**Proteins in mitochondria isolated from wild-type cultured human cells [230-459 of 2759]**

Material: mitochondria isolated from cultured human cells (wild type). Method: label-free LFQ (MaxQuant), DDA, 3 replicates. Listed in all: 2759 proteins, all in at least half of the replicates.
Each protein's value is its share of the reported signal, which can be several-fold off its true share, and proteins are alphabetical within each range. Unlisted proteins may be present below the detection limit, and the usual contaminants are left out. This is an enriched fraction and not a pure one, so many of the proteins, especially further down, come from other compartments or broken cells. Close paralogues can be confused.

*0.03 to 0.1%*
• AARS2 Alanine--tRNA ligase, mitochondrial [annotated in: mitochondrion]
• ACADM Medium-chain specific acyl-CoA dehydrogenase, mitochondrial [annotated in: mitochondrion]
• ACADSB Short/branched chain specific acyl-CoA dehydrogenase, mitochondrial [annotated in: mitochondrion]
• ACADVL Very long-chain specific acyl-CoA dehydrogenase, mitochondrial [annotated in: mitochondrion]
• AFG3L2 Mitochondrial inner membrane m-AAA protease component AFG3L2 [annotated in: mitochondrion]
• AHNAK Neuroblast differentiation-associated protein AHNAK [annotated in: nucleus]
• ALDH1B1 Aldehyde dehydrogenase X, mitochondrial [annotated in: mitochondrion]
• ALDH5A1 Succinate-semialdehyde dehydrogenase, mitochondrial [annotated in: mitochondrion]
• ALDH7A1 Alpha-aminoadipic semialdehyde dehydrogenase [annotated in: cytoplasm and cytosol]
• ALYREF THO complex subunit 4 [annotated in: nucleus and cytoplasm]
• AP2A1 AP-2 complex subunit alpha-1 [annotated in: cell membrane and membrane]
• ARL8A ADP-ribosylation factor-like protein 8A [annotated in: late endosome membrane and lysosome]
• ATAD1 Outer mitochondrial transmembrane helix translocase [annotated in: mitochondrion and peroxisome]
• ATAD3A ATPase family AAA domain-containing protein 3A [annotated in: mitochondrion]
• ATP2B1 Plasma membrane calcium-transporting ATPase 1 [annotated in: cell membrane and basolateral cell membrane]
• ATP5PF ATP synthase peripheral stalk subunit F6, mitochondrial [annotated in: mitochondrion]
• B2M Beta-2-microglobulin [annotated in: secreted and cell surface]
• BASP1 Brain acid soluble protein 1 [annotated in: cell membrane and cell projection]
• BCAP31 B-cell receptor-associated protein 31 [annotated in: endoplasmic reticulum]
• BCAT2 Branched-chain-amino-acid aminotransferase, mitochondrial [annotated in: mitochondrion]
• CALM3/CALM2/CALM1 Calmodulin-3 [annotated in: cytoplasm and cytoskeleton]
• CALU Calumenin [annotated in: endoplasmic reticulum and Golgi]
• CCDC47 PAT complex subunit CCDC47 [annotated in: endoplasmic reticulum and rough endoplasmic reticulum membrane]
• CCT3 T-complex protein 1 subunit gamma [annotated in: cytoplasm]
• CCT6A T-complex protein 1 subunit zeta [annotated in: cytoplasm]
• CDC42 Cell division control protein 42 homolog [annotated in: cell membrane and cytoplasm]
• CHD4 Chromodomain-helicase-DNA-binding protein 4 [annotated in: nucleus and cytoplasm]
• CISD1 CDGSH iron-sulfur domain-containing protein 1 [annotated in: mitochondrion]
• CLPB Mitochondrial disaggregase [annotated in: mitochondrion]
• CLPP ATP-dependent Clp protease proteolytic subunit, mitochondrial [annotated in: mitochondrion]
• CLPX ATP-dependent clpX-like chaperone, mitochondrial [annotated in: mitochondrion]
• COA6 Cytochrome c oxidase assembly factor 6 homolog [annotated in: mitochondrion]
• COX6B1 Cytochrome c oxidase subunit 6B1 [annotated in: mitochondrion]
• COX6C Cytochrome c oxidase subunit 6C [annotated in: mitochondrion]
• CPOX Oxygen-dependent coproporphyrinogen-III oxidase, mitochondrial [annotated in: mitochondrion]
• CRYZ Quinone oxidoreductase [annotated in: cytoplasm]
• CTNNA1 Catenin alpha-1 [annotated in: cytoplasm and cytoskeleton]
• CTSB Cathepsin B [annotated in: lysosome and melanosome]
• CTSD Cathepsin D [annotated in: lysosome and melanosome]
• CYB5B Cytochrome b5 type B [annotated in: mitochondrion]
• DDOST Dolichyl-diphosphooligosaccharide--protein glycosyltransferase 48 kDa subunit [annotated in: endoplasmic reticulum]
• DDX3X/DDX3Y ATP-dependent RNA helicase DDX3X [annotated in: cell membrane and nucleus]
• DDX5 Probable ATP-dependent RNA helicase DDX5 [annotated in: nucleus and nucleolus]
• DLAT Dihydrolipoyllysine-residue acetyltransferase component of pyruvate dehydrogenase complex, mitochondrial [annotated in: mitochondrion]
• DLST Dihydrolipoyllysine-residue succinyltransferase component of 2-oxoglutarate dehydrogenase complex, mitochondrial [annotated in: mitochondrion and nucleus]
• DNAJA3 DnaJ homolog subfamily A member 3, mitochondrial [annotated in: mitochondrion and cytoplasm]
• DNMT1 DNA (cytosine-5)-methyltransferase 1 [annotated in: nucleus]
• DSP Desmoplakin [annotated in: cell junction and desmosome]
• ECI1 Enoyl-CoA delta isomerase 1, mitochondrial [annotated in: mitochondrion]
• ECI2 Enoyl-CoA delta isomerase 2 [annotated in: mitochondrion and peroxisome]
• EEF1D Elongation factor 1-delta [annotated in: nucleus]
• EFTUD2 116 kDa U5 small nuclear ribonucleoprotein component [annotated in: nucleus]
• ELAVL1 ELAV-like protein 1 [annotated in: cytoplasm and nucleus]
• EPB41L3 Band 4.1-like protein 3 [annotated in: cytoplasm and cytoskeleton]
• ESYT1 Extended synaptotagmin-1 [annotated in: endoplasmic reticulum and cell membrane]
• FAM162A Protein FAM162A [annotated in: mitochondrion]
• FLNB Filamin-B [annotated in: cytoplasm and cell cortex]
• FUBP1 Far upstream element-binding protein 1 [annotated in: nucleus]
• FUS RNA-binding protein FUS [annotated in: nucleus]
• GGH Gamma-glutamyl hydrolase [annotated in: secreted and extracellular space]
• GLRX5 Glutaredoxin-related protein 5, mitochondrial [annotated in: mitochondrion]
• GLS Glutaminase kidney isoform, mitochondrial [annotated in: mitochondrion and cytoplasm]
• GNAS Guanine nucleotide-binding protein G(s) subunit alpha isoforms short [annotated in: cell membrane]
• GOLGB1 Golgin subfamily B member 1 [annotated in: Golgi]
• GPD2 Glycerol-3-phosphate dehydrogenase, mitochondrial [annotated in: mitochondrion]
• GRPEL1 GrpE protein homolog 1, mitochondrial [annotated in: mitochondrion]
• GRSF1 G-rich sequence factor 1 [annotated in: mitochondrion and cytoplasm]
• GTF2I General transcription factor II-I [annotated in: cytoplasm and nucleus]
• H2AZ2/H2AZ1 Histone H2A.V [annotated in: nucleus and chromosome]
• HACD3 Very-long-chain (3R)-3-hydroxyacyl-CoA dehydratase 3 [annotated in: endoplasmic reticulum]
• HADH Hydroxyacyl-coenzyme A dehydrogenase, mitochondrial [annotated in: mitochondrion]
• HK1 Hexokinase-1 [annotated in: mitochondrion and cytoplasm]
• HNRNPA0 Heterogeneous nuclear ribonucleoprotein A0 [annotated in: nucleus]
• HNRNPH3 Heterogeneous nuclear ribonucleoprotein H3 [annotated in: nucleus]
• HSD17B12 Very-long-chain 3-oxoacyl-CoA reductase [annotated in: endoplasmic reticulum]
• IDH2 Isocitrate dehydrogenase [NADP], mitochondrial [annotated in: mitochondrion]
• IGF2BP1 Insulin-like growth factor 2 mRNA-binding protein 1 [annotated in: nucleus and cytoplasm]
• ILF2 Interleukin enhancer-binding factor 2 [annotated in: nucleus and nucleolus]
• IPO5 Importin-5 [annotated in: cytoplasm and nucleus]
• ITGB1 Integrin beta-1 [annotated in: cell membrane and cell projection]
• KHDRBS1 KH domain-containing, RNA-binding, signal transduction-associated protein 1 [annotated in: nucleus and cytoplasm]
• KRT8 Keratin, type II cytoskeletal 8 [annotated in: cytoplasm and nucleus]
• KTN1 Kinectin [annotated in: endoplasmic reticulum]
• LAMP1 Lysosome-associated membrane glycoprotein 1 [annotated in: lysosome and endosome membrane]
• LAP3 Cytosol aminopeptidase [annotated in: cytoplasm]
• LBR Delta(14)-sterol reductase LBR [annotated in: nucleus and endoplasmic reticulum]
• LDHA L-lactate dehydrogenase A chain [annotated in: cytoplasm]
• LMAN2 Vesicular integral-membrane protein VIP36 [annotated in: endoplasmic reticulum and Golgi]
• LMNA Prelamin-A/C [annotated in: nucleus and nucleoplasm]
• MARCKS Myristoylated alanine-rich C-kinase substrate [annotated in: cell membrane and cytoplasm]
• MCCC2 Methylcrotonoyl-CoA carboxylase beta chain, mitochondrial [annotated in: mitochondrion]
• MIA3 Transport and Golgi organization protein 1 homolog [annotated in: endoplasmic reticulum]
• MIF Macrophage migration inhibitory factor [annotated in: secreted and cytoplasm]
• MRPL10 Large ribosomal subunit protein uL10m [annotated in: mitochondrion]
• MRPL37 Large ribosomal subunit protein mL37 [annotated in: mitochondrion]
• MRPL47 Large ribosomal subunit protein uL29m [annotated in: mitochondrion]
• MRPL49 Large ribosomal subunit protein mL49 [annotated in: mitochondrion]
• MRPS22 Small ribosomal subunit protein mS22 [annotated in: mitochondrion]
• MRPS23 Small ribosomal subunit protein mS23 [annotated in: mitochondrion]
• MRPS27 Small ribosomal subunit protein mS27 [annotated in: cytoplasm and mitochondrion]
• MRPS34 Small ribosomal subunit protein mS34 [annotated in: mitochondrion]
• MRPS35 Small ribosomal subunit protein mS35 [annotated in: mitochondrion]
• MRPS7 Small ribosomal subunit protein uS7m [annotated in: mitochondrion]
• MRPS9 Small ribosomal subunit protein uS9m [annotated in: mitochondrion]
• MT-ATP8 ATP synthase F(0) complex subunit 8 [annotated in: mitochondrion]
• MT-CO2 Cytochrome c oxidase subunit 2 [annotated in: mitochondrion]
• MTCH2 Mitochondrial carrier homolog 2 [annotated in: mitochondrion]
• MTHFD2 Bifunctional methylenetetrahydrofolate dehydrogenase/cyclohydrolase, mitochondrial [annotated in: mitochondrion]
• MTX1 Metaxin-1 [annotated in: membrane and mitochondrion]
• MTX2 Metaxin-2 [annotated in: mitochondrion]
• MYL12A/MYL12B/MYL9 Myosin regulatory light chain 12A
• MYO1B Unconventional myosin-Ib
• NDUFA13 NADH dehydrogenase [ubiquinone] 1 alpha subcomplex subunit 13 [annotated in: mitochondrion and nucleus]
• NDUFA4 Cytochrome c oxidase subunit NDUFA4 [annotated in: mitochondrion]
• NDUFA5 NADH dehydrogenase [ubiquinone] 1 alpha subcomplex subunit 5 [annotated in: mitochondrion]
• NDUFA8 NADH dehydrogenase [ubiquinone] 1 alpha subcomplex subunit 8 [annotated in: mitochondrion]
• NDUFA9 NADH dehydrogenase [ubiquinone] 1 alpha subcomplex subunit 9, mitochondrial [annotated in: mitochondrion]
• NDUFAB1 Acyl carrier protein, mitochondrial [annotated in: mitochondrion]
• NDUFAF2 NADH dehydrogenase [ubiquinone] 1 alpha subcomplex assembly factor 2 [annotated in: mitochondrion]
• NDUFS3 NADH dehydrogenase [ubiquinone] iron-sulfur protein 3, mitochondrial [annotated in: mitochondrion]
• NDUFV1 NADH dehydrogenase [ubiquinone] flavoprotein 1, mitochondrial [annotated in: mitochondrion]
• NIPSNAP1 Protein NipSnap homolog 1 [annotated in: mitochondrion]
• NOMO2/NOMO3/NOMO1 BOS complex subunit NOMO2 [annotated in: endoplasmic reticulum]
• NPM1 Nucleophosmin [annotated in: nucleus and nucleolus]
• NSF Vesicle-fusing ATPase [annotated in: cytoplasm]
• NUDT19 Acyl-coenzyme A diphosphatase NUDT19 [annotated in: peroxisome]
• NUP93 Nuclear pore complex protein Nup93 [annotated in: nucleus and nuclear pore complex]
• OCIAD1 OCIA domain-containing protein 1 [annotated in: endosome]
• OGDH 2-oxoglutarate dehydrogenase complex component E1 [annotated in: mitochondrion and nucleus]
• OPA1 Dynamin-like GTPase OPA1, mitochondrial [annotated in: mitochondrion]
• OXA1L Mitochondrial inner membrane protein OXA1L [annotated in: mitochondrion]
• PA2G4 Proliferation-associated protein 2G4 [annotated in: cytoplasm and nucleus]
• PABPC1 Polyadenylate-binding protein 1 [annotated in: cytoplasm and stress granule]
• PARK7 Parkinson disease protein 7 [annotated in: cell membrane and cytoplasm]
• PFN1 Profilin-1 [annotated in: cytoplasm and cytoskeleton]
• PGD 6-phosphogluconate dehydrogenase, decarboxylating [annotated in: cytoplasm]
• PGK1 Phosphoglycerate kinase 1 [annotated in: cytoplasm and cytosol]
• PHGDH D-3-phosphoglycerate dehydrogenase
• PLS3 Plastin-3 [annotated in: cytoplasm]
• PNPT1 Polyribonucleotide nucleotidyltransferase 1, mitochondrial [annotated in: cytoplasm and mitochondrion]
• POLDIP2 Polymerase delta-interacting protein 2 [annotated in: mitochondrion and nucleus]
• PPA2 Inorganic pyrophosphatase 2, mitochondrial [annotated in: mitochondrion]
• PPP1CC Serine/threonine-protein phosphatase PP1-gamma catalytic subunit [annotated in: cytoplasm and nucleus]
• PPP2R1A Serine/threonine-protein phosphatase 2A 65 kDa regulatory subunit A alpha isoform [annotated in: cytoplasm and nucleus]
• PRDX5 Peroxiredoxin-5, mitochondrial [annotated in: mitochondrion and cytoplasm]
• PRPF8 Pre-mRNA-processing-splicing factor 8 [annotated in: nucleus]
• PSIP1 PC4 and SFRS1-interacting protein [annotated in: nucleus]
• PTCD3 Small ribosomal subunit protein mS39 [annotated in: mitochondrion]
• RAB11B/RAB11A Ras-related protein Rab-11B [annotated in: recycling endosome membrane and cytoplasmic vesicle]
• RAB5C Ras-related protein Rab-5C [annotated in: cell membrane and early endosome membrane]
• RAB7A Ras-related protein Rab-7a [annotated in: cytoplasmic vesicle and phagosome membrane]
• RAC1 Ras-related C3 botulinum toxin substrate 1 [annotated in: cell membrane and melanosome]
• RACK1 Small ribosomal subunit protein RACK1 [annotated in: cell membrane and cytoplasm]
• RAN GTP-binding nuclear protein Ran [annotated in: nucleus and cytoplasm]
• RANBP2 E3 SUMO-protein ligase RanBP2 [annotated in: nucleus and nuclear pore complex]
• RANGAP1 Ran GTPase-activating protein 1 [annotated in: cytoplasm and nucleus]
• RBBP7 Histone-binding protein RBBP7 [annotated in: nucleus]
• RCC1 Regulator of chromosome condensation [annotated in: nucleus and chromosome]
• RCC2 Protein RCC2 [annotated in: nucleus and nucleolus]
• RCN1 Reticulocalbin-1 [annotated in: endoplasmic reticulum]
• RDX Radixin [annotated in: cell membrane and cytoplasm]
• RHOA Transforming protein RhoA [annotated in: cell membrane and cytoplasm]
• RHOT2 Mitochondrial Rho GTPase 2 [annotated in: mitochondrion]
• RPL23 Large ribosomal subunit protein uL14 [annotated in: cytoplasm]
• RPL23A Large ribosomal subunit protein uL23 [annotated in: cytoplasm and nucleus]
• RPL27A Large ribosomal subunit protein uL15 [annotated in: cytoplasm]
• RPL29 Large ribosomal subunit protein eL29 [annotated in: cytoplasm]
• RPL3 Large ribosomal subunit protein uL3 [annotated in: nucleus and nucleolus]
• RPL5 Large ribosomal subunit protein uL18 [annotated in: cytoplasm and nucleus]
• RPL7 Large ribosomal subunit protein uL30 [annotated in: cytoplasm]
• RPL8 Large ribosomal subunit protein uL2 [annotated in: cytoplasm]
• RPLP0/RPLP0P6 Large ribosomal subunit protein uL10 [annotated in: nucleus and cytoplasm]
• RPLP1 Large ribosomal subunit protein P1
• RPLP2 Large ribosomal subunit protein P2
• RPN2 Dolichyl-diphosphooligosaccharide--protein glycosyltransferase subunit 2 [annotated in: endoplasmic reticulum]
• RPS12 Small ribosomal subunit protein eS12 [annotated in: cytoplasm and nucleus]
• RPS2 Small ribosomal subunit protein uS5 [annotated in: cytoplasm and nucleus]
• RPS3 Small ribosomal subunit protein uS3 [annotated in: cytoplasm and nucleus]
• RPS4X/RPS4Y1 Small ribosomal subunit protein eS4, X isoform [annotated in: cytoplasm and nucleus]
• RPSA Small ribosomal subunit protein uS2 [annotated in: cell membrane and cytoplasm]
• RRBP1 Ribosome-binding protein 1 [annotated in: endoplasmic reticulum]
• RTN4 Reticulon-4 [annotated in: endoplasmic reticulum and cell membrane]
• RUVBL1 RuvB-like 1 [annotated in: nucleus and nucleoplasm]
• SAFB Scaffold attachment factor B1 [annotated in: nucleus]
• SAMM50 Sorting and assembly machinery component 50 homolog [annotated in: mitochondrion and cytoplasm]
• SARS2 Serine--tRNA ligase, mitochondrial [annotated in: mitochondrion]
• SCP2 Sterol carrier protein 2 [annotated in: peroxisome and cytoplasm]
• SEC63 Translocation protein SEC63 homolog [annotated in: endoplasmic reticulum]
• SERBP1 SERPINE1 mRNA-binding protein 1 [annotated in: cytoplasm and nucleus]
• SERPINH1 Serpin H1 [annotated in: endoplasmic reticulum]
• SLC16A1 Monocarboxylate transporter 1 [annotated in: cell membrane and basolateral cell membrane]
• SLC25A10 Mitochondrial dicarboxylate carrier [annotated in: mitochondrion]
• SLC25A11 Mitochondrial 2-oxoglutarate/malate carrier protein [annotated in: mitochondrion]
• SLC25A6 ADP/ATP translocase 3 [annotated in: mitochondrion and membrane]
• SMC3 Structural maintenance of chromosomes protein 3 [annotated in: nucleus and chromosome]
• SNRNP200 U5 small nuclear ribonucleoprotein 200 kDa helicase [annotated in: nucleus]
• SRSF3 Serine/arginine-rich splicing factor 3 [annotated in: nucleus and cytoplasm]
• STT3A Dolichyl-diphosphooligosaccharide--protein glycosyltransferase subunit STT3A [annotated in: endoplasmic reticulum]
• SUB1 Activated RNA polymerase II transcriptional coactivator p15 [annotated in: nucleus]
• SUCLA2 Succinate--CoA ligase [ADP-forming] subunit beta, mitochondrial [annotated in: mitochondrion]
• SYNCRIP Heterogeneous nuclear ribonucleoprotein Q [annotated in: cytoplasm and microsome]
• TACO1 Translational activator of cytochrome c oxidase 1 [annotated in: mitochondrion]
• TAGLN2 Transgelin-2
• TARS2 Threonine--tRNA ligase, mitochondrial [annotated in: mitochondrion]
• TBRG4 FAST kinase domain-containing protein 4 [annotated in: mitochondrion]
• TCP1 T-complex protein 1 subunit alpha [annotated in: cytoplasm and cytosol]
• TFRC Transferrin receptor protein 1 [annotated in: cell membrane and melanosome]
• TIMM13 Mitochondrial import inner membrane translocase subunit Tim13 [annotated in: mitochondrion]
• TIMM8B Mitochondrial import inner membrane translocase subunit Tim8 B [annotated in: mitochondrion]
• TIMM9 Mitochondrial import inner membrane translocase subunit Tim9 [annotated in: mitochondrion]
• TKT Transketolase
• TLN1 Talin-1 [annotated in: cell projection and ruffle membrane]
• TOMM22 Mitochondrial import receptor subunit TOM22 homolog [annotated in: mitochondrion]
• TOP1 DNA topoisomerase 1 [annotated in: nucleus and nucleolus]
• TP53 Cellular tumor antigen p53 [annotated in: cytoplasm and nucleus]
• TPI1 Triosephosphate isomerase [annotated in: cytoplasm]
• TRIM28 Transcription intermediary factor 1-beta [annotated in: nucleus]
• TRMT10C tRNA methyltransferase 10 homolog C [annotated in: mitochondrion]
• TSFM Elongation factor Ts, mitochondrial [annotated in: mitochondrion]
• UQCRB Cytochrome b-c1 complex subunit 7 [annotated in: mitochondrion]
• UQCRFS1/UQCRFS1P1 Cytochrome b-c1 complex subunit Rieske, mitochondrial [annotated in: mitochondrion]
• UQCRQ Cytochrome b-c1 complex subunit 8 [annotated in: mitochondrion]
• VCP Transitional endoplasmic reticulum ATPase [annotated in: cytoplasm and cytosol]
• XPO1 Exportin-1 [annotated in: cytoplasm and nucleus]
• XRCC5 X-ray repair cross-complementing protein 5 [annotated in: nucleus and nucleolus]
• XRCC6 X-ray repair cross-complementing protein 6 [annotated in: nucleus and chromosome]
• YARS2 Tyrosine--tRNA ligase, mitochondrial [annotated in: mitochondrion]
• YBX3 Y-box-binding protein 3 [annotated in: cytoplasm and nucleus]
• YME1L1 ATP-dependent zinc metalloprotease YME1L1 [annotated in: mitochondrion]
• YWHAZ 14-3-3 protein zeta/delta [annotated in: cytoplasm and melanosome]